Hippocampal metabolites in streptozotocin-diabetic versus control mice after microwave fixation

Streptozotocin kills insulin-producing pancreatic beta cells, giving a mouse model of type 1 diabetes with chronic high blood glucose. Diabetic and vehicle-injected mice were euthanized by focused microwave irradiation, which stops brain enzyme activity in under a second, and the hippocampus was analysed by gas chromatography–mass spectrometry.

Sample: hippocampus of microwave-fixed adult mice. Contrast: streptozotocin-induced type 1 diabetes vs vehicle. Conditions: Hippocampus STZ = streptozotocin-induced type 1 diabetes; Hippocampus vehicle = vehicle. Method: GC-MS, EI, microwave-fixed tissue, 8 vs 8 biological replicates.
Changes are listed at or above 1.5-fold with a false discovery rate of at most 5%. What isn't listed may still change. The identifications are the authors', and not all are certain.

Of 53 compounds tested, 4 were higher and 3 lower in “Hippocampus STZ” than in “Hippocampus vehicle”.

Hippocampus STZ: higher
- Glucose [3.7x, 8/8 agree, q=4e-06]
- Dihydroxyacetone phosphate [3.2x, 8/8 agree, q=0.02]
- Valine [1.7x, 8/8 agree, q=1e-05]
- Leucine [1.5x, 7/8 agree, q=0.006]

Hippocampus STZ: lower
- Pyruvic acid [1.9x, 7/8 agree, q=0.04]
- Pyrophosphate [1.8x, 8/8 agree, q=0.04]
- Tyrosine [1.6x, 8/8 agree, q=0.001]

Free glucose is the largest increase, as expected when blood glucose is high and glucose crosses into the brain. The branched-chain amino acids valine and leucine also rise, a known feature of insulin deficiency, while pyruvate falls, in line with the authors' conclusion that brain glucose use is reduced.